== cyp2aa11 (Cytochrome P450 2B1) in Danio rerio ==

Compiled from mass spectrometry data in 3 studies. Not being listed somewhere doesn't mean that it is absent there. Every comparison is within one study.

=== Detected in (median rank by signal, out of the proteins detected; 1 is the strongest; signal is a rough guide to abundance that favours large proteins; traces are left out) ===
- liver; #2100 of 5200 (1 study)
- larval trunk; #4600 of 6800 (1 study)
- embryo; #5100 of 7700 (1 study)